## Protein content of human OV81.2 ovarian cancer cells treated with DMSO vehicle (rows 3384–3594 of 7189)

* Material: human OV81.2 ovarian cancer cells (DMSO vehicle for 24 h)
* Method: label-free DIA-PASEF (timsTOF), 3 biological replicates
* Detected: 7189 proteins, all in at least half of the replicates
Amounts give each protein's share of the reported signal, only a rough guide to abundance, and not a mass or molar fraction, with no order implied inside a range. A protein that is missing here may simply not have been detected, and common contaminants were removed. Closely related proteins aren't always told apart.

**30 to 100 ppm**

| Gene | Description |
| --- | --- |
| ABI2 | Abl interactor 2 |
| ABT1 | Activator of basal transcription 1 |
| ACAP2 | Arf-GAP with coiled-coil, ANK repeat and PH domain-containing protein 2 |
| ACBD6 | Acyl-CoA-binding domain-containing protein 6 |
| AKAP11 | A-kinase anchor protein 11 |
| AKT1 | RAC-alpha serine/threonine-protein kinase |
| ANAPC16 | Anaphase-promoting complex subunit 16 |
| ANXA4 | Annexin A4 |
| APOOL | MICOS complex subunit MIC27 |
| ARFGAP2 | ADP-ribosylation factor GTPase-activating protein 2 |
| ARHGEF2 | Rho guanine nucleotide exchange factor 2 |
| ARIH1 | E3 ubiquitin-protein ligase ARIH1 |
| ARL2 | ADP-ribosylation factor-like protein 2 |
| ARRB2 | Beta-arrestin-2 |
| ATE1 | Arginyl-tRNA--protein transferase 1 |
| ATP1B1 | Sodium/potassium-transporting ATPase subunit beta-1 |
| ATP6V0A2 | V-type proton ATPase 116 kDa subunit a 2 |
| BCAP29 | B-cell receptor-associated protein 29 |
| C11orf68 | UPF0696 protein C11orf68 |
| CAMSAP2 | Calmodulin-regulated spectrin-associated protein 2 |
| CASP4 | Caspase-4 |
| CCDC50 | Coiled-coil domain-containing protein 50 |
| CCT6B | T-complex protein 1 subunit zeta-2 |
| CD276 | CD276 antigen |
| CD81 | CD81 antigen |
| CDC37L1 | Hsp90 co-chaperone Cdc37-like 1 |
| CEBPB | CCAAT/enhancer-binding protein beta |
| CEBPZOS | Protein CEBPZOS |
| CELF1 | CUGBP Elav-like family member 1 |
| CEP170 | Centrosomal protein of 170 kDa |
| CEP43 | Centrosomal protein 43 |
| CETN2 | Centrin-2 |
| CETN3 | Centrin-3 |
| CHAMP1 | Chromosome alignment-maintaining phosphoprotein 1 |
| CHMP2B | Charged multivesicular body protein 2b |
| CHMP3 | Charged multivesicular body protein 3 |
| CKS2 | Cyclin-dependent kinases regulatory subunit 2 |
| CLK2 | Dual specificity protein kinase CLK2 |
| CLP1 | Polyribonucleotide 5'-hydroxyl-kinase Clp1 |
| CMC2 | COX assembly mitochondrial protein 2 homolog |
| COASY | Bifunctional coenzyme A synthase |
| COG6 | Conserved oligomeric Golgi complex subunit 6 |
| COG8 | Conserved oligomeric Golgi complex subunit 8 |
| COL5A2 | Collagen alpha-2(V) chain |
| COQ9 | Ubiquinone biosynthesis protein COQ9, mitochondrial |
| CORO1A | Coronin-1A |
| CRAT | Carnitine O-acetyltransferase |
| CWC25 | Pre-mRNA-splicing factor CWC25 homolog |
| DAG1 | Dystroglycan 1 |
| DCUN1D5 | DCN1-like protein 5 |
| DDX51 | ATP-dependent RNA helicase DDX51 |
| DDX55 | ATP-dependent RNA helicase DDX55 |
| DERA | Deoxyribose-phosphate aldolase |
| DGKA | Diacylglycerol kinase alpha |
| DHRS11 | Dehydrogenase/reductase SDR family member 11 |
| DICER1 | Endoribonuclease Dicer |
| DNAJC5 | DnaJ homolog subfamily C member 5 |
| DUS3L | tRNA-dihydrouridine(47) synthase [NAD(P)(+)]-like |
| EARS2 | Nondiscriminating glutamyl-tRNA synthetase EARS2, mitochondrial |
| EGFR | Epidermal growth factor receptor |
| EMC3 | ER membrane protein complex subunit 3 |
| ENOSF1 | Mitochondrial enolase superfamily member 1 |
| ERCC3 | General transcription and DNA repair factor IIH helicase/translocase subunit XPB |
| ERCC6L | DNA excision repair protein ERCC-6-like |
| EXOC4 | Exocyst complex component 4 |
| EXOC8 | Exocyst complex component 8 |
| FAM114A2 | Protein FAM114A2 |
| FAM83D | Protein FAM83D |
| FAR1 | Fatty acyl-CoA reductase 1 |
| FIP1L1 | Pre-mRNA 3'-end-processing factor FIP1 |
| FNTB | Protein farnesyltransferase subunit beta |
| FTO | Alpha-ketoglutarate-dependent dioxygenase FTO |
| GCSH | Glycine cleavage system H protein, mitochondrial |
| GET4 | Golgi to ER traffic protein 4 homolog |
| GGA1 | ADP-ribosylation factor-binding protein GGA1 |
| GGCX | Vitamin K-dependent gamma-carboxylase |
| GMFB | Glia maturation factor beta |
| GOLM1 | Golgi membrane protein 1 |
| GPAA1 | GPI-anchor transamidase component GPAA1 |
| GPX8 | Probable glutathione peroxidase 8 |
| H1-10 | Histone H1.10 |
| H1-2 | Histone H1.2 |
| HACD2 | Very-long-chain (3R)-3-hydroxyacyl-CoA dehydratase 2 |
| HDDC2 | 5'-deoxynucleotidase HDDC2 |
| HDHD3 | Haloacid dehalogenase-like hydrolase domain-containing protein 3 |
| HERC4 | Probable E3 ubiquitin-protein ligase HERC4 |
| HIP1R | Huntingtin-interacting protein 1-related protein |
| HMCES | Abasic site processing protein HMCES |
| HOOK3 | Protein Hook homolog 3 |
| HPS5 | BLOC-2 complex member HPS5 |
| HS2ST1 | Heparan sulfate 2-O-sulfotransferase 1 |
| HTATSF1 | 17S U2 SnRNP complex component HTATSF1 |
| INTS1 | Integrator complex subunit 1 |
| INTS2 | Integrator complex subunit 2 |
| INTS5 | Integrator complex subunit 5 |
| INTS6 | Integrator complex subunit 6 |
| INTS7 | Integrator complex subunit 7 |
| IP6K1 | Inositol hexakisphosphate kinase 1 |
| IRF2BPL | Probable E3 ubiquitin-protein ligase IRF2BPL |
| ISG20L2 | Interferon-stimulated 20 kDa exonuclease-like 2 |
| LAMB3 | Laminin subunit beta-3 |
| LDLR | Low-density lipoprotein receptor |
| LIMD1 | LIM domain-containing protein 1 |
| LMF2 | Lipase maturation factor 2 |
| LSM7 | U6 snRNA-associated Sm-like protein LSm7 |
| MACO1 | Macoilin |
| MAN2A1 | Alpha-mannosidase 2 |
| MAP2K3 | Dual specificity mitogen-activated protein kinase kinase 3 |
| MAP2K7 | Dual specificity mitogen-activated protein kinase kinase 7 |
| MAPRE3 | Microtubule-associated protein RP/EB family member 3 |
| MED1 | Mediator of RNA polymerase II transcription subunit 1 |
| MED17 | Mediator of RNA polymerase II transcription subunit 17 |
| METTL16 | RNA N(6)-adenosine-methyltransferase METTL16 |
| METTL9 | Protein-L-histidine N-pros-methyltransferase |
| MGAT2 | Alpha-1,6-mannosyl-glycoprotein 2-beta-N-acetylglucosaminyltransferase |
| MICOS13 | MICOS complex subunit MIC13 |
| MLF2 | Myeloid leukemia factor 2 |
| MORF4L1 | Mortality factor 4-like protein 1 |
| MRPL32 | Large ribosomal subunit protein bL32m |
| MRPL42 | Large ribosomal subunit protein mL42 |
| MTFR1L | Mitochondrial fission regulator 1-like |
| MTO1 | 5-taurinomethyluridine-[tRNA] synthase subunit MTO1, mitochondrial |
| NCAPD3 | Condensin-2 complex subunit D3 |
| NCS1 | Neuronal calcium sensor 1 |
| NDUFA7 | NADH dehydrogenase [ubiquinone] 1 alpha subcomplex subunit 7 |
| NDUFAF7 | Protein arginine methyltransferase NDUFAF7, mitochondrial |
| NDUFS5 | NADH dehydrogenase [ubiquinone] iron-sulfur protein 5 |
| NEK9 | Serine/threonine-protein kinase Nek9 |
| NEU1 | Sialidase-1 |
| NFKB1 | Nuclear factor NF-kappa-B p105 subunit |
| NKRF | NF-kappa-B-repressing factor |
| NOL3 | Nucleolar protein 3 |
| NRAS | GTPase NRas |
| NUMB | Protein numb homolog |
| OCLN | Occludin |
| ORC2 | Origin recognition complex subunit 2 |
| P3H3 | Prolyl 3-hydroxylase 3 |
| PAK4 | Serine/threonine-protein kinase PAK 4 |
| PEX19 | Peroxisomal biogenesis factor 19 |
| PEX5 | Peroxisomal targeting signal 1 receptor |
| PFKFB2 | 6-phosphofructo-2-kinase/fructose-2,6-bisphosphatase 2 |
| PHACTR4 | Phosphatase and actin regulator 4 |
| PHF10 | PHD finger protein 10 |
| PIK3CA | Phosphatidylinositol 4,5-bisphosphate 3-kinase catalytic subunit alpha isoform |
| PIP5K1A | Phosphatidylinositol 4-phosphate 5-kinase type-1 alpha |
| POFUT2 | GDP-fucose protein O-fucosyltransferase 2 |
| POLR1E | DNA-directed RNA polymerase I subunit RPA49 |
| POLR3A | DNA-directed RNA polymerase III subunit RPC1 |
| POLR3H | DNA-directed RNA polymerase III subunit RPC8 |
| POP7 | Ribonuclease P protein subunit p20 |
| PPFIBP1 | Liprin-beta-1 |
| PPIL2 | RING-type E3 ubiquitin-protein ligase PPIL2 |
| PPP1R11 | E3 ubiquitin-protein ligase PPP1R11 |
| PUS1 | Pseudouridylate synthase 1 homolog |
| PYM1 | Partner of Y14 and mago |
| RBM47 | RNA-binding protein 47 |
| RBM6 | RNA-binding protein 6 |
| RBMXL1 | RNA binding motif protein, X-linked-like-1 |
| RBPMS2 | RNA-binding protein with multiple splicing 2 |
| RIGI | Antiviral innate immune response receptor RIG-I |
| RNF213 | E3 ubiquitin-protein ligase RNF213 |
| RTKN | Rhotekin |
| RUFY1 | RUN and FYVE domain-containing protein 1 |
| RUFY2 | RUN and FYVE domain-containing protein 2 |
| SCAF8 | SR-related and CTD-associated factor 8 |
| SENP1 | Sentrin-specific protease 1 |
| SFXN3 | Sideroflexin-3 |
| SLC27A4 | Long-chain fatty acid transport protein 4 |
| SMAP2 | Stromal membrane-associated protein 2 |
| SMARCA4 | SWI/SNF-related matrix-associated actin-dependent regulator of chromatin subfamily A member 4 |
| SRGAP2 | SLIT-ROBO Rho GTPase-activating protein 2 |
| STBD1 | Starch-binding domain-containing protein 1 |
| STRIP1 | Striatin-interacting protein 1 |
| TAF10 | Transcription initiation factor TFIID subunit 10 |
| TAF2 | Transcription initiation factor TFIID subunit 2 |
| TAOK1 | Serine/threonine-protein kinase TAO1 |
| TCEAL4 | Transcription elongation factor A protein-like 4 |
| TDP2 | Tyrosyl-DNA phosphodiesterase 2 |
| THOC5 | THO complex subunit 5 |
| TLK2 | Serine/threonine-protein kinase tousled-like 2 |
| TMEM120A | Transmembrane protein 120A |
| TMEM19 | Transmembrane protein 19 |
| TMEM214 | Transmembrane protein 214 |
| TMEM97 | Sigma intracellular receptor 2 |
| TMF1 | TATA element modulatory factor |
| TPMT | Thiopurine S-methyltransferase |
| TRAPPC4 | Trafficking protein particle complex subunit 4 |
| TRIM26 | Tripartite motif-containing protein 26 |
| TTI1 | TELO2-interacting protein 1 homolog |
| TUT4 | Terminal uridylyltransferase 4 |
| UBE2F | NEDD8-conjugating enzyme UBE2F |
| UBE2G2 | Ubiquitin-conjugating enzyme E2 G2 |
| UBE2R2 | Ubiquitin-conjugating enzyme E2 R2 |
| URM1 | Ubiquitin-related modifier 1 |
| USP25 | Ubiquitin carboxyl-terminal hydrolase 25 |
| VKORC1L1 | Vitamin K epoxide reductase complex subunit 1-like protein 1 |
| VPS41 | Vacuolar protein sorting-associated protein 41 homolog |
| WAPL | Wings apart-like protein homolog |
| WASHC2C | WASH complex subunit 2C |
| WDCP | WD repeat and coiled-coil-containing protein |
| WDR74 | WD repeat-containing protein 74 |
| WFS1 | Wolframin |
| XIAP | E3 ubiquitin-protein ligase XIAP |
| YBEY | Endoribonuclease YbeY |
| YEATS4 | YEATS domain-containing protein 4 |
| ZFP36L2 | mRNA decay activator protein ZFP36L2 |
| ZMYM2 | Zinc finger MYM-type protein 2 |
| ZMYM3 | Zinc finger MYM-type protein 3 |
| ZNF330 | Zinc finger protein 330 |
| ZNF608 | Zinc finger protein 608 |
| ZNF787 | Zinc finger protein 787 |